LIM domain kinase 2 (LIMK2), Homo sapiens

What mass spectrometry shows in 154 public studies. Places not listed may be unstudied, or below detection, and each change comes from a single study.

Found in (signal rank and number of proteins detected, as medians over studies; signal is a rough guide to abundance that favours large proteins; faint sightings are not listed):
A549-ACE2 cells (Homo sapiens with Severe acute respiratory syndrome coronavirus 2) [#720 of 5700 (1 study)]
IMR-32 cells [#1100 of 3200 (1 study)]
bronchial epithelial cells (Homo sapiens with Severe acute respiratory syndrome-related coronavirus) [#1600 of 5400 (1 study)]
RKO cells [#1800 of 6700 (2 studies, 1300 to 2300)]
organotypic epidermis [#1900 of 6700 (1 study)]
umbilical vein endothelial cells [#2000 of 6500 (1 study)]
SCaBER cells [#1900 of 5400 (1 study)]
NCI-H1568 cells [#2200 of 7200 (1 study)]
lentoid bodies [#2500 of 8700 (1 study)]
bronchial epithelial cells (Homo sapiens with Severe acute respiratory syndrome coronavirus 2) [#2000 of 5400 (1 study)]
skin organoid epidermis [#2400 of 7100 (1 study)]
ERα-CALUX cells [#2000 of 4700 (1 study)]
trophectoderm-like cells [#2700 of 8600 (1 study)]
brain microvascular endothelial cells [#2500 of 6300 (2 studies, 1800 to 3200)]
bronchial epithelial cells [#2300 of 5500 (1 study)]
GAMG cells [#2700 of 7000 (2 studies, 2600 to 2700)]
MOLT-16 cells [#1900 of 3400 (1 study)]
NALM-6 cells [#3000 of 8100 (1 study)]
pancreatic cancer cells [#2600 of 6300 (1 study)]
mesenchymal stem cells [#2900 of 7500 (1 study)]
HFF-1 cells (Homo sapiens with Monkeypox virus) [#1800 of 3000 (1 study)]
urothelial cells [#2900 of 7500 (1 study)]
KARPAS-45 cells [#2000 of 3400 (1 study)]
urothelial cells (Homo sapiens with BK polyomavirus) [#2900 of 7500 (1 study)]
CCRF-CEM cells [#2100 of 3600 (1 study)]
P12-ICHIKAWA cells [#2000 of 3300 (1 study)]
ALL-SIL cells [#2000 of 3300 (1 study)]
U-87 MG cells [#3000 of 7400 (1 study)]
JJN-3 cells [#3200 of 8400 (1 study)]
THP-1 macrophages (Homo sapiens with Vaccinia virus) [#3000 of 7200 (1 study)]
embryoid bodies [#3400 of 9500 (1 study)]
N/TERT keratinocytes [#2400 of 4700 (1 study)]
embryonic stem cells [#3400 of 9000 (3 studies, 2800 to 5300)]
colon goblet cells [#3000 of 6800 (1 study)]
iPSC-derived cardiac cells [#3000 of 6800 (1 study)]
activated CD4+ T cells [#2200 of 3400 (1 study)]
PEER cells [#2200 of 3400 (1 study)]
HSB-2 cells [#2200 of 3300 (1 study)]
N/TERT-1 keratinocytes [#3200 of 6900 (1 study)]
blood neutrophils [#2700 of 4800 (2 studies, 2500 to 2900)]
LNCaP cells [#3400 of 7600 (2 studies, 1500 to 5200)]
T47D cells [#2900 of 5600 (1 study)]
HepG2 cells [#3500 of 7800 (7 studies, 2000 to 6500)]
iPSC-derived endothelial cells [#3200 of 6700 (1 study)]
LS1034 cells [#3500 of 7900 (1 study)]
cultured adipocytes [#3100 of 6000 (1 study)]
keratinocytes [#2500 of 3800 (1 study)]
pleura [#3000 of 5500 (1 study)]
iPSC-derived neurons [#3300 of 6600 (3 studies, 910 to 4300)]
LOUCY cells [#2400 of 3600 (1 study)]
placenta barrier model [#3400 of 7000 (1 study)]
limbal epithelial stem cells [#2600 of 4100 (1 study)]
T-ALL cells [#3500 of 7500 (1 study)]
NCI-H929 cells [#3800 of 8500 (1 study)]
HEK293T cells [#3700 of 7800 (4 studies, 2900 to 6700)]
D283 Med cells [#4100 of 9600 (1 study)]
transplanted colon organoids [#2900 of 4700 (1 study)]
HEK293 cells [#3800 of 8200 (9 studies, middle half 3400 to 5000)]
HL-60 cells [#2600 of 3800 (1 study)]
HFFF-TERT fibroblasts (Homo sapiens with Vaccinia virus) [#3600 of 6900 (2 studies, 2500 to 4600)]
microglia [#3700 of 7200 (1 study)]
hESC-derived organoids [#3700 of 7200 (1 study)]
HFFF-TERT fibroblasts [#3600 of 6900 (2 studies, 2500 to 4700)]
iPSC-derived astrocytes [#3400 of 6100 (2 studies, 2700 to 4000)]
brain endothelial cells [#4100 of 8500 (1 study)]
HaCaT cells [#4200 of 9000 (2 studies, 2700 to 5800)]
colorectal tumor [#4000 of 8000 (2 studies, 3200 to 4900)]
A375 cells [#4300 of 9000 (1 study)]
K562 cells [#4000 of 7700 (2 studies, 3300 to 4600)]
iPSC-derived macrophages [#3800 of 7200 (2 studies, 3400 to 4300)]
ovarian tumor [#4000 of 7700 (2 studies, 3000 to 4900)]
Huh7 cells [#4700 of 11000 (1 study)]
SK-BR-3 cells [#3400 of 5600 (1 study)]
endothelial colony forming cells [#4100 of 8300 (1 study)]
dermal microvascular endothelial cells [#3700 of 6500 (1 study)]
PANC-1 cells [#4100 of 8200 (2 studies, 2300 to 6000)]
COR-L24 cells [#4200 of 8500 (1 study)]
lung endothelial cells [#4200 of 8500 (1 study)]
foreskin fibroblasts [#4400 of 9000 (1 study)]
SNU-C5 cells (Homo sapiens with Escherichia coli) [#4400 of 9100 (1 study)]
iPSC-derived microglia [#3700 of 6500 (1 study)]
fibroblasts [#4000 of 7300 (1 study)]
induced pluripotent stem cells [#4200 of 7900 (8 studies, middle half 3600 to 4800)]
fibroblasts (Homo sapiens with Murine respirovirus) [#4000 of 7300 (1 study)]
monocyte-derived macrophages [#3600 of 5800 (1 study)]
SNU-C5 cells [#4200 of 8000 (1 study)]
cultured breast cell line [#3900 of 6900 (1 study)]
MDA-MB-468 cells [#3900 of 6700 (3 studies, 3600 to 5600)]
SUM159PT cells [#3800 of 6400 (2 studies)]
breast [#4100 of 7300 (1 study)]
colon organoids [#4100 of 7500 (1 study)]
OCI-Ly1 cells [#4200 of 7900 (1 study)]
kidney endothelial cells [#4400 of 8500 (1 study)]
HFFF-TERT fibroblasts (Homo sapiens with human cytomegalovirus) [#3600 of 5800 (1 study)]
PC-3 cells [#4400 of 8300 (2 studies, 2600 to 6200)]
SW1463 cells [#4600 of 8600 (1 study)]
HFFF-TERT fibroblasts (Homo sapiens with Human betaherpesvirus 5) [#3900 of 6200 (1 study)]
hepatic stellate cells [#4000 of 6400 (1 study)]
liver endothelial cells [#4500 of 8400 (1 study)]
liver sinusoidal endothelial cells [#4100 of 6800 (1 study)]
HUVEC [#4600 of 8500 (3 studies, 3500 to 5900)]
cardiac endothelial cells [#4600 of 8400 (1 study)]
aortic endothelial cells [#4700 of 8600 (1 study)]
MRC-5 cells (Homo sapiens with Simian adenovirus Y25 with Severe acute respiratory syndrome coronavirus 2) [#3900 of 5900 (1 study)]
U2OS cells [#4500 of 7800 (6 studies, 2000 to 6900)]
OVCAR-3 cells [#4800 of 8700 (2 studies, 3400 to 6100)]
RCC4 cells [#4100 of 6300 (1 study)]
HCT116 cells [#4800 of 8700 (4 studies, 2700 to 5700)]
LS180 cells [#5400 of 11000 (1 study)]
HAP1 cells [#4400 of 7100 (1 study)]
luminal progenitor cells [#4000 of 5800 (1 study)]
kidney tubular epithelial cells [#5000 of 9200 (1 study)]
Jurkat cells [#4500 of 7500 (7 studies, 1600 to 5900)]
MRC-5 cells [#4100 of 5900 (1 study)]
ARPE-19 cells [#4900 of 8300 (1 study)]
SK-MEL-28 cells [#5700 of 11000 (1 study)]
pancreatic tumor [#5000 of 8200 (2 studies, 4800 to 5200)]
NCI-H660 cells [#5400 of 9500 (1 study)]
SW480 cells [#5100 of 8500 (3 studies, 3200 to 5200)]
renal proximal tubular epithelial cells [#4800 of 7500 (1 study)]
BT-474 cells [#4900 of 7700 (2 studies, 3100 to 6700)]
mesangial cells [#4600 of 6800 (1 study)]
blood outgrowth endothelial cells [#5100 of 8300 (1 study)]
VCaP cells [#4700 of 7100 (1 study)]
MAST109 cells [#5200 of 8700 (1 study)]
renal proximal tubular epithelial cells (Homo sapiens with BK polyomavirus) [#4900 of 7500 (1 study)]
RC-K8 cells [#5000 of 7800 (1 study)]
iPSC-derived astrocytes (Homo sapiens with JC polyomavirus) [#4900 of 7600 (1 study)]
prostate cancer cells [#5600 of 9600 (1 study)]
1321N1 cells [#5900 of 11000 (1 study)]
Mast97 cells [#5300 of 8700 (1 study)]
HMC3 cells [#5200 of 8200 (1 study)]
head and neck squamous cell carcinoma tumor [#5500 of 9200 (1 study)]
PSN1 cells [#5400 of 8900 (1 study)]
MFM223 and MDA-MB-231 cells [#4800 of 6900 (1 study)]
MCF10A cells [#4900 of 7200 (5 studies, 3300 to 5400)]
BT-20 cells [#5300 of 8100 (1 study)]
KYSE-270 cells [#5500 of 8300 (1 study)]
Merkel cell carcinoma xenograft tumor (Homo sapiens with Mus musculus) [#6300 of 11000 (1 study)]
lymphoma cell lines [#5800 of 9100 (1 study)]
KCNR cells [#6000 of 8700 (1 study)]
iPSC-derived dopaminergic neurons [#6100 of 8800 (1 study)]

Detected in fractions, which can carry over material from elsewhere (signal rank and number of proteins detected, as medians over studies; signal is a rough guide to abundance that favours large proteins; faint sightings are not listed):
naive pluripotent stem cells, chromatin [#860 of 5600 (1 study)]
LS1034 cells, culture medium [#1500 of 5700 (1 study)]

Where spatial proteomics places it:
nucleus/chromatin [U2OS cells]

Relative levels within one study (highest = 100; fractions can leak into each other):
upper aerodigestive tract cancer cell lines 100, large intestine cancer cell lines 71, haematopoietic and lymphoid cancer cell lines 66, ovary cancer cell lines 61, down to bone cancer cell lines 30
HCC1569 cells 100, HCC1954 cells 90, SK-BR-3 cells 79, HCC1187 cells 67, down to BT-549 cells 46
HCC1419 cells 100, T47D cells 75, BT-20 cells 63, HCC1143 cells 59, down to HCC38 cells 36
embryonic stem cells 100, embryoid bodies 90, foreskin fibroblasts 54
COG-LL-332h cells 100, CCRF-CEM cells 80, PF-382 cells 74, SUP-B15 cells 74, down to KOPN-8 cells 18
COR-L24 cells 100, KYSE-270 cells 39, SU.86.86 cells 31, TT cells 30

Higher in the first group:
EBV infection (4 days) vs uninfected, in primary B cells isolated from human peripheral blood and cultured: 1.6-fold (n=3)
EBV infection (7 days) vs uninfected, in primary B cells isolated from human peripheral blood and cultured: 1.7-fold (n=3)
EBV infection (14 days) vs uninfected, in primary B cells isolated from human peripheral blood and cultured: 1.6-fold (n=3)
DZNep vs vehicle, mock-infected, in primary normal human bronchial epithelial cells (NHBE) grown in culture: 1.9-fold (n=6)
SARS-CoV infection vs mock, both vehicle-treated, in primary normal human bronchial epithelial cells (NHBE) grown in culture: 2.2-fold (n=6)
doxycycline-induced SPG7 E409Q vs uninduced (DMSO), in human HEK cells with inducible His-tagged SPG7: 1.6-fold (n=5)
iPSC 201B7 vs parental dermal fibroblasts, in human induced pluripotent stem cells 201B7 vs human dermal fibroblasts HDF1388 in culture: 3-fold (n=3)
LPS (24 h) vs unstimulated, in human iPSC-derived macrophages (KOLF2 line) differentiated in culture: 3.6-fold (n=3)
TGF-β for 48 h (samples labelled tgfb_1ug) vs untreated, in primary human kidney proximal tubular epithelial cells (hTECs) expanded in culture: 1.3-fold (n=3)
TGF-β for 48 h (samples labelled tgfb_2ug) vs untreated, in primary human kidney proximal tubular epithelial cells (hTECs) expanded in culture: 1.3-fold (n=3)
squamous cell carcinoma vs adenocarcinoma, in early-stage non-small cell lung cancer tumours: 1.4-fold (n=32)
long-term estrogen-deprived (LTED) cells in their own estrogen-free medium vs parental cells in normal medium, in human MCF7 breast cancer cells: 1.5-fold (n=3)
tamoxifen-resistant (TAMR) cells with 4-hydroxytamoxifen vs parental cells in normal medium, in human MCF7 breast cancer cells: 1.7-fold (n=3)
M1 polarization (LPS + IFN-gamma) vs M2 polarization (IL-4 + IL-13), in in vitro polarized macrophages derived from blood monocytes of healthy donors: 9.9-fold (n=3)
temozolomide for 3 days vs untreated, in human U251 glioblastoma cells under continuous temozolomide treatment: 1.6-fold (n=5)

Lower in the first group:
inflamed Crohn's disease vs non-IBD control, in colon mucosa from surgical resections of humans: 2.4-fold (n=8)
cortical organoids (IDMA medium) vs undifferentiated iPSCs, in 10-week cortical organoids differentiated from human induced pluripotent stem cells vs human induced pluripotent stem cells (UCLiOO017-A-1 line): quantified only in iPSC (n=3)
narciclasine (24 h) vs DMSO, in human HMC3 microglial cells: 2.7-fold (n=3)
Torin2 (24 h) vs DMSO, in human HMC3 microglial cells: 2.6-fold (n=3)
DMAG-17 (3 days) vs untreated, in proliferative early-passage human IMR90 lung fibroblasts: quantified only in untreated (n=3)
serum starvation (0.01% FBS, 1 day) vs complete medium, in proliferative early-passage human IMR90 lung fibroblasts: 1.8-fold (n=3)
replicative senescence vs proliferative cells, in human IMR90 lung fibroblasts: 1.5-fold (n=4)
Ngn2-induced neurons (18 days) vs hiPSCs, in human hiPSC-derived Ngn2-induced neurons vs human hiPSCs: 1.9-fold (n=2)
day 4 vs day 0 of neuronal differentiation, in H9 human embryonic stem cells differentiating into induced neurons by NGN2 induction: 1.4-fold (n=2)
day 6 vs day 0 of neuronal differentiation, in H9 human embryonic stem cells differentiating into induced neurons by NGN2 induction: 1.3-fold (n=2)
day 8 vs day 0 of neuronal differentiation, in H9 human embryonic stem cells differentiating into induced neurons by NGN2 induction: 1.8-fold (n=2)
day 10 vs day 0 of neuronal differentiation, in H9 human embryonic stem cells differentiating into induced neurons by NGN2 induction: 1.7-fold (n=2)
day 12 vs day 0 of neuronal differentiation, in H9 human embryonic stem cells differentiating into induced neurons by NGN2 induction: 1.9-fold (n=2)
day 4 of differentiation vs day 0 iPSCs, in human Ff-I01 iPSCs differentiated into hepatocyte-like cells in 2D culture: 1.8-fold (n=2)
day 7 of differentiation vs day 0 iPSCs, in human Ff-I01 iPSCs differentiated into hepatocyte-like cells in 2D culture: 2.1-fold (n=3)
day 9 of differentiation vs day 0 iPSCs, in human Ff-I01 iPSCs differentiated into hepatocyte-like cells in 2D culture: 2-fold (n=3)
day 11 of differentiation vs day 0 iPSCs, in human Ff-I01 iPSCs differentiated into hepatocyte-like cells in 2D culture: 2.4-fold (n=3)
day 13 of differentiation vs day 0 iPSCs, in human Ff-I01 iPSCs differentiated into hepatocyte-like cells in 2D culture: 1.7-fold (n=3)
acidic pH 6.4 vs pH 7.4, both in hypoxia, in human SW1222 colorectal cancer cells: 1.5-fold (n=3)
SW620 vs SW480 cells, in human SW620 colorectal adenocarcinoma cells vs human SW480 colorectal adenocarcinoma cells: 1.4-fold (n=3)
TBXT-inhibiting DARPin D4 vs control DARPin E3_5, both with non-targeting sgRNA, in human UM-Chor1 chordoma cells expressing Cas9: quantified only in control (n=3)
TBXT-inhibiting DARPin D4 vs control DARPin E3_5, both with IGFBP3 knockout, in human UM-Chor1 chordoma cells expressing Cas9: quantified only in IGFBP3 KO (n=3)

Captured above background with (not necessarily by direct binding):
XO44 probe pull-down vs no-probe control, in XO44 probe pull-downs from human HEK293T cells: quantified only in Probe only (n=2)
XO44 probe vs no probe, in XO44 kinase-probe pull-downs from human HEK293T cells: quantified only in probe only (n=2)
XO44 probe vs no-probe vehicle, in XO44 probe pull-downs from human MV4-11 cells: quantified only in Probe only (n=2)
XO44 probe vs DMSO without probe, in streptavidin pull-downs from human RPE1 cells: quantified only in RPE1 XO44 (n=2)

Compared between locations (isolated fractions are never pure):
nucleus vs cytosol, resting cells, in Homo sapiens CD4+ T cells: 1.6-fold lower (n=3)
membrane/organelle fraction vs cytosol, resting cells, in Homo sapiens CD4+ T cells: 1.6-fold lower (n=3)
foreskin fibroblasts vs H9 embryonic stem cells, in Homo sapiens: 1.9-fold lower (n=3)
immortalized HCMEC/D3 cells vs primary HBMVEC, in Homo sapiens: 2-fold lower (n=3)

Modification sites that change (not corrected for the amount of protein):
S293 phosphorylation (P53671): 30 min anti-IgM stimulation vs unstimulated, both with DMSO solvent, in human BL-2 Burkitt lymphoma cells: 1.3-fold higher (n=2)
S297 phosphorylation (P53671): 30 min anti-IgM stimulation vs unstimulated, both with DMSO solvent, in human BL-2 Burkitt lymphoma cells: 1.8-fold higher (n=2)
S298 phosphorylation (P53671): 30 min anti-IgM stimulation vs unstimulated, both with DMSO solvent, in human BL-2 Burkitt lymphoma cells: 1.6-fold higher (n=2)
S298 phosphorylation (P53671): 10% serum (10 min) vs untreated, in human DLD-1 cells: 2.7-fold higher (n=4)
T278 phosphorylation (P53671): 8 days vs 0 min of differentiation, in human pluripotent stem cells differentiating into cerebral organoids: 1.5-fold lower (n=4)